Protein abundance in cultured Campylobacter jejuni NCTC 11168 cells [1-252 of 1010]

Cells of the reference Campylobacter jejuni strain NCTC 11168 were grown in culture, disrupted by bead beating in a detergent buffer, and the soluble extract was heated, filtered and digested with trypsin for label-free shotgun proteomics. C. jejuni is a microaerophilic foodborne pathogen that decorates its flagellin and other proteins with unusual sugars, which makes its carbohydrate-handling enzymes of particular interest.

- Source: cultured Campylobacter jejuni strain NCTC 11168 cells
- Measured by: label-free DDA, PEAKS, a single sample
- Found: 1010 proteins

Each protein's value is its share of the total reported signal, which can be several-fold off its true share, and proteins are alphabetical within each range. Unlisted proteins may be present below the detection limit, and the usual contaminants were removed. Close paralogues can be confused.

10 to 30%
Major outer membrane protein (porA) [P80672].

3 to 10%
Elongation factor Tu (tuf) [O69303].

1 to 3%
Aconitate hydratase B (acnB) [Q0PA55]; 26 kDa antigen (ahpC) [Q0PBH5]; Periplasmic protein (Cj0998c) [Q0P9Q4]; N-acetyl sugar amidotransferase (Cj1324) [Q0P8T3]; DNA protection during starvation protein (dps) [Q0P891]; Flagellin A (flaA) [P56963]; Flavodoxin (fldA) [Q0P8M7]; Elongation factor G (fusA) [Q9PI16]; Chaperonin GroEL (groEL) [O69289]; Ni/Fe-hydrogenase large subunit (hydB) [Q0P8Z0]; Periplasmic nitrate reductase (napA) [Q9PPD9]; Non-haem iron protein (rrc) [Q0PCB3]; Superoxide dismutase [Fe] (sodB) [Q0PBW9]; Trigger factor (tig) [Q46108]; Thiol peroxidase (tpx) [Q9PPE0]; Thioredoxin (trxA) [Q0PBZ0].

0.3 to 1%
Acyl carrier protein (acpP) [Q9PI64]; Aspartate ammonia-lyase (aspA) [Q0PC50]; ATP synthase subunit alpha (atpA) [Q9PJ21]; ATP synthase subunit beta (atpD) [Q0PC30]; Outer membrane fibronectin-binding protein (cadF) [Q0P8D9]; Putative peptidyl-prolyl cis-trans isomerase Cbf2 (cbf2) [Q0PAS1]; histidine kinase (cheA) [Q0PBM2]; Chemotaxis protein (cheV) [Q0PBM1]; Chemotaxis protein CheY homolog (cheY) [P0C635]; DUF6815 domain-containing protein (Cj0069) [Q0PC64]; Nitrogen fixation protein NifU (Cj0239c) [Q0PBR5]; trimethylamine-N-oxide reductase (Cj0264c) [Q0PBP1]; cytochrome-c peroxidase (Cj0358) [Q0PBF1]; Oxidoreductase subunit (Cj0414) [Q0PB96]; GMC oxidoreductase subunit (Cj0415) [Q0PB95]; Periplasmic protein (Cj0420) [Q0PB90]; MCP-type signal transduction protein (Cj0448c) [Q0PB65]; 5-hydroxyisourate hydrolase (Cj0715) [Q0PAG4].
NLPA family lipoprotein (Cj0772c) [Q0PAB8]; Lipoprotein (Cj0950c) [Q0P9U9]; Malate oxidoreductase (Cj1287c) [Q0P8X0]; Periplasmic protein (Cj1380) [Q0P8M9]; Methyltransferase (Cj1420c) [Q0P8J4]; Pyruvate-flavodoxin oxidoreductase (Cj1476c) [Q0P8E1]; Methyl-accepting chemotaxis signal transduction protein (Cj1564) [Q0P864]; Amino-acid transporter periplasmic solute-binding protein (cjaA) [Q0P9S0]; 4-hydroxy-tetrahydrodipicolinate synthase (dapA) [Q9PPB4]; Chaperone protein DnaK (dnaK) [O69298]; Fructose-bisphosphate aldolase (fba) [Q0PAS0]; Fumarate reductase flavoprotein subunit (frdA) [Q0PBA1]; Fumarate hydratase class II (fumC) [O69294]; Serine hydroxymethyltransferase (glyA) [P24531]; Co-chaperonin GroES (groES) [P56970]; Inosine-5'-monophosphate dehydrogenase (guaB) [Q0P9J4]; Chaperone protein HtpG (htpG) [Q9PHZ3]; Serine protease (Protease DO) (htrA) [Q0P928].
Isocitrate dehydrogenase (icd) [Q0PAY5]; Ketol-acid reductoisomerase (NADP(+)) (ilvC) [Q9PHN5]; cysteine desulfurase (iscS) [Q0PBR4]; Major cell-binding factor (peb1A) [Q0P9X8]; Major antigenic peptide PEB2 (peb2) [Q0PAB2]; Peptidyl-prolyl cis-trans isomerase (slyD) [Q0PC22]; Succinate--CoA ligase [ADP-forming] subunit beta (sucC) [Q9PHY1]; Succinate--CoA ligase (sucD) [Q0PAY2]; Elongation factor Ts (tsf) [Q9PNB4].

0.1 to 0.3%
Acetate kinase (ackA) [Q9PPL8]; Adenylate kinase (adk) [Q9PHM8]; Argininosuccinate synthase (argG) [Q9PHK7]; Aspartate--tRNA(Asp/Asn) ligase (aspS) [Q9PHM7]; ATP synthase epsilon chain (atpC) [Q9PJ18]; Cb-type cytochrome C oxidase subunit II (ccoO) [Q0P8C8]; Bipartate energy taxis response protein cetA (cetA) [Q0P966]; Bipartate energy taxis response protein cetB (cetB) [Q0P967]; Chemotaxis protein (cheW) [Q0PBM3]; Periplasmic protein (Cj0034c) [Q0PC92]; Cytochrome C (Cj0037c) [Q0PC89]; Iron-sulfur protein (Cj0074c) [Q0PC61]; Periplasmic solute binding protein for ABC transport system (Cj0143c) [Q0PBZ4]; Methyl-accepting chemotaxis signal transduction protein (Cj0144) [Q0PBZ3]; Class I SAM-dependent methyltransferase (Cj0170) [Q0PBW8]; Periplasmic protein (Cj0200c) [Q0PBT9]; Methyl-accepting chemotaxis signal transduction protein (Cj0262c) [Q0PBP3]; Chemotaxis phosphatase CheX-like domain-containing protein (Cj0350) [Q0PBF9].
Two-component regulator (Cj0355c) [Q0PBF4]; Lipoprotein (Cj0406c) [Q0PBA4]; Uncharacterized protein (Cj0427) [Q0PB83]; DUF465 domain-containing protein (Cj0449c) [Q0PB64]; Secreted protease (Cj0511) [Q0PB04]; Pyridine nucleotide-disulphide oxidoreductase (Cj0559) [Q0PAV7]; ABC transporter (Cj0681) [Q0PAJ8]; Chemotaxis protein (Cj0700) [Q0PAH9]; C4-type zinc ribbon domain-containing protein (Cj0706) [Q0PAH3]; Molybdopterin adenylyltransferase (Cj0725c) [Q0PAF4]; Oxidoreductase (Cj0807) [Q0PA83]; Uncharacterized lipoprotein Cj0983 (Cj0983) [P45492]; MCP-type signal transduction protein (Cj1110c) [Q0P9E4]; Periplasmic cytochrome C (Cj1153) [Q0P9A3]; Transcription factor zinc-finger domain-containing protein (Cj1164c) [Q0P992]; Fibronectin domain-containing lipoprotein (Cj1279c) [Q0P8X7]; GDP-D-glycero-alpha-D-manno-heptose dehydrogenase (Cj1427c) [Q0P8I7]; MCP-type signal transduction protein (Cj1506c) [Q0P8B2].
Periplasmic protein (Cj1626c) [Q0P802]; Periplasmic protein (Cj1725) [Q0P7Q6]; Chaperone protein ClpB (clpB) [Q9PI02]; Cysteine synthase B (cysM) [P71128]; Beta sliding clamp (dnaN) [Q0PCC3]; Disulphide bond formation protein (dsbI) [Q0PCA8]; Elongation factor P (efp) [Q9PHW3]; Enolase (eno) [P42448]; Flagellin B (flaB) [P56964]; Fumarate reductase iron-sulfur subunit (frdB) [Q0PBA0]; Bacterial non-heme ferritin (ftn) [Q46106]; ATP-dependent zinc metalloprotease FtsH (ftsH) [Q0P9D8]; Glyceraldehyde-3-phosphate dehydrogenase (gapA) [Q0P8L1]; Citrate synthase (gltA) [Q0P7U8]; Glutamate--tRNA ligase 2 (gltX2) [O52914]; Transcription elongation factor GreA (greA) [Q9PIK9]; DNA gyrase subunit A (gyrA) [Q03470]; Delta-aminolevulinic acid dehydratase (hemB) [Q0P9Q7].
Histidinol dehydrogenase (hisD) [Q9PM77]; Probable histidine-binding protein (hisJ) [Q46125]; ATP-dependent protease ATPase subunit HslU (hslU) [Q9PHL0]; DNA-binding protein HU (hup) [Q46121]; Ni/Fe-hydrogenase small chain (hydA) [Q0P8Y9]; Isoleucine--tRNA ligase (ileS) [P41257]; Branched-chain-amino-acid aminotransferase (ilvE) [Q0PBN6]; S-ribosylhomocysteine lyase (luxS) [Q9PN97]; O-acetylhomoserine (Thiol)-lyase (metB) [Q0P7Q4]; Methionine adenosyltransferase (metK) [Q0P9F8]; Cell shape-determining protein MreB (mreB) [Q0PBM9]; Periplasmic nitrate reductase electron transfer subunit (napB) [Q0PAA7]; Nucleoside diphosphate kinase (ndk) [Q9PIG7]; nitrite reductase (cytochrome (nrfA) [Q0P8Q2]; 50 kDa outer membrane protein (omp50) [Q0P986]; OORC subunit of 2-oxoglutarate:acceptor oxidoreductase (oorC) [acceptor]; Periplasmic protein p19 (p19) [Q0P7X0]; Peptidoglycan-associated lipoprotein (pal) [Q0PC24].
Phosphoenolpyruvate carboxykinase (ATP) (pckA) [Q9PP01]; Major antigenic peptide PEB3 (peb3) [Q0PBL7]; Ubiquinol-cytochrome C reductase iron-sulfur subunit (petA) [Q0P970]; Ubiquinol-cytochrome C reductase cytochrome C subunit (petC) [Q0P972]; UDP-N-acetylbacillosamine transaminase (pglE) [Q0P9D3]; Inorganic pyrophosphatase (ppa) [Q9PHM9]; Ribose-phosphate pyrophosphokinase (prs) [Q9PP15]; Phosphate acetyltransferase (pta) [Q0PAJ1]; Pyruvate kinase (pyk) [Q0PBB8]; Large ribosomal subunit protein uL1 (rplA) [Q9PI34]; Large ribosomal subunit protein bL12 (rplL) [Q9PI32]; DNA-directed RNA polymerase subunit alpha (rpoA) [Q9PM80]; DNA-directed RNA polymerase subunit beta (rpoB) [Q46124]; DNA-directed RNA polymerase subunit beta' (rpoC) [Q9PI30]; 30S ribosomal protein S1 (rpsA) [Q0PA05]; Small ribosomal subunit protein uS19 (rpsS) [Q9PLX5]; Protein translocase subunit SecA (secA) [Q0P9V7]; D-3-phosphoglycerate dehydrogenase (serA) [Q0PA07].
4-methyl-5(Beta-hydroxyethyl)-thiazole monophosphate synthesis protein (thiJ) [Q0P9Z9]; Tol-Pal system protein TolB (tolB) [Q9PJ14]; Thioredoxin reductase (trxB) [Q0PBZ1]; Tungstate-binding protein TupA (tupA) [Q0P885]; Large ribosomal subunit assembly factor BipA (typA) [Q0PC87].

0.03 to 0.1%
Biotin carboxyl carrier protein of acetyl-CoA carboxylase (accB) [Q0P8W6]; Biotin carboxylase (accC) [Q0P8W7]; Alanine--tRNA ligase (alaS) [Q9PI05]; Aspartate-semialdehyde dehydrogenase (asd) [Q59291]; Aspartate aminotransferase (aspB) [Q0PAC8]; Carbamoyl phosphate synthase small chain (carA) [Q9PMG8]; Carbamoyl phosphate synthase large chain (carB) [Q9PIL7]; Cytochrome c oxidase subunit III (ccoP) [Q0P8D0]; Iron-uptake ABC transport system periplasmic iron-binding protein (cfbpA) [Q0PBW4]; Single domain haemoglobin (cgb) [Q0P842]; MCP-domain signal transduction protein (Cj0019c) [Q0PCA6]; Periplasmic protein (Cj0092) [Q0PC45]; Outer membrane protein assembly factor BamA (Cj0129c) [Q0PC08]; Saccharopine dehydrogenase (Cj0172c) [Q0PBW7]; HDOD domain-containing protein (Cj0248) [Q0PBQ7]; Cytochrome C-type haem-binding periplasmic protein (Cj0265c) [Q0PBP0]; UPF0323 lipoprotein Cj0371 (Cj0371) [Q9PID1]; Transmembrane protein (Cj0404) [Q0PBA6]; Periplasmic protein (Cj0694) [Q0PAI5]; Phospho-2-dehydro-3-deoxyheptonate aldolase (Cj0716) [Q0PAG3]; Histidine triad (HIT) family protein (Cj0898) [Q0PA00]; Cytochrome C biogenesis protein (Cj1013c) [Q0P9N9]; Lipoprotein (Cj1026c) [Q0P9M6].
Highly acidic protein (Cj1178c) [Q0P978]; Exporting protein (Cj1214c) [Q0P942]; Periplasmic protein (Cj1219c) [Q0P937]; 2-nitropropane dioxygenase oxidoreductase protein (Cj1270c) [Q0P8Y6]; Possible periplasmic protein (Cj1289) [Q0P8W8]; Acyl carrier protein (Cj1308) [Q0P8U9]; L-serine phosphate decarboxylase Cj1436c (Cj1436c) [Q0P8H8]; Periplasmic fusion protein CmeA (Multidrug efflux system CmeABC) (cmeA) [Q0PBE3]; 2,3,4,5-tetrahydropyridine-2,6-dicarboxylate N-succinyltransferase (dapD) [Q0P823]; dCTP deaminase (dcd) [Q9PN07]; Malonyl CoA-acyl carrier protein transacylase (fabD) [Q0PC21]; 3-oxoacyl-[acyl-carrier-protein] synthase 2 (fabF) [Q0PB68]; 3-oxoacyl-[acyl-carrier-protein] reductase (fabG) [Q0PB75]; Enoyl-[acyl-carrier-protein] reductase (fabI) [Q0P8L4]; 3-hydroxyacyl-[acyl-carrier-protein] dehydratase FabZ (fabZ) [Q9PIM2]; Formate dehydrogenase large subunit (Selenocysteine containing) (fdhA) [Q0P8A7]; Sulfur carrier protein FdhD (fdhD) [Q0P8B0]; signal-recognition-particle GTPase (ffh) [Q0PAH0]; Flagellar hook protein FlgE (flgE2) [Q0P7Q2]; Ribosome-recycling factor (frr) [Q9PIR0]; Cell division protein FtsA (ftsA) [Q0PAI4]; Ferric uptake regulation protein (fur) [P0C631]; Glutamyl-tRNA(Gln) amidotransferase subunit A (gatA) [Q9PNN2].
Aspartyl/glutamyl-tRNA(Asn/Gln) amidotransferase subunit B (gatB) [Q9PN98]; Glutamine synthetase (glnA) [Q0PAI0]; UDP-glucose 4-epimerase (gne) [Q0P9C3]; 2,3-bisphosphoglycerate-independent phosphoglycerate mutase (gpmI) [Q9PI71]; GMP synthase [glutamine-hydrolyzing] (guaA) [Q9PN49]; DNA gyrase subunit B (gyrB) [O87667]; ATP phosphoribosyltransferase (hisG) [Q9PM78]; ADP-glyceromanno-heptose 6-epimerase (hldD) [Q0P9A5]; ATP-dependent protease subunit HslV (hslV) [Q9PHK9]; 2-dehydro-3-deoxyphosphooctonate aldolase (kdsA) [Q9PIB8]; Leucine--tRNA ligase (leuS) [Q9PNK3]; Branched-chain amino-acid ABC transport system periplasmic binding protein (livK) [Q0P9N4]; Lysine--tRNA ligase (lysS) [P41258]; Probable malate:quinone oxidoreductase (mqo) [quinone]; Iron-sulfur cluster carrier protein (mrp) [Q0P822]; Ribonucleoside-diphosphate reductase (nrdA) [Q0PCA1]; Transcription termination/antitermination protein NusG (nusG) [Q9PI36]; Aspartate 1-decarboxylase (panD) [Q9PIK3]; Phosphoglycerate kinase (pgk) [Q9PMQ5]; Phenylalanine--tRNA ligase alpha subunit (pheS) [Q9PP34]; Polyribonucleotide nucleotidyltransferase (pnp) [Q0P903]; Peptide chain release factor 2 (prfB) [Q9PMK5]; UDP-N-acetylglucosamine 4,6-dehydratase (inverting) (pseB) [Q0P8W4].
Adenylosuccinate synthetase (purA) [Q9PMG4]; Phosphoribosylaminoimidazole-succinocarboxamide synthase (purC) [Q9PHZ9]; L-glutamate gamma-semialdehyde dehydrogenase (putA) [Q0P8B5]; Pyruvate carboxylase B subunit (pycB) [Q0P9W6]; Uridylate kinase (pyrH) [Q9PN24]; Two-component regulator (racR) [Q0P8Z5]; Transcription termination factor Rho (rho) [Q0P9A0]; 3,4-dihydroxy-2-butanone 4-phosphate synthase (ribB) [Q9PHU4]; Large ribosomal subunit protein uL5 (rplE) [Q9PLY3]; Large ribosomal subunit protein bL9 (rplI) [Q9PHK8]; Large ribosomal subunit protein bL31 (rpmE) [Q9PIX2]; DNA-directed RNA polymerase subunit omega (rpoZ) [Q9PN25]; Small ribosomal subunit protein uS2 (rpsB) [Q9PNB3]; Small ribosomal subunit protein uS5 (rpsE) [Q9PLY8]; Small ribosomal subunit protein uS7 (rpsG) [Q9PI17]; Small ribosomal subunit protein uS8 (rpsH) [Q9PLY5]; L-serine dehydratase (sdaA) [Q0P804]; Phosphoserine aminotransferase (serC) [Q9PIH3]; Serine--tRNA ligase (serS) [Q9PIB3]; Single-stranded DNA-binding protein (ssb) [O69302]; Thiazole synthase (thiG) [Q9PNP6]; Threonine synthase (thrC) [Q0PA78]; Transketolase (tkt) [Q0P7Y3].
Tryptophan synthase beta chain (trpB) [Q9PIF2]; Anthranilate synthase component I (trpE) [Q0PBG4].

PorA tops the list, with flavodoxin, rubrerythrin, AhpC, Dps and thiol peroxidase reflecting a strong investment in redox and oxidative stress proteins. Among the abundant proteins is Cj1324, an amidotransferase from the flagellin glycosylation locus, while flagellin A and the chemotaxis proteins CheV, CheA and CheY point to motile cells. The periplasmic nitrate reductase NapA is also high.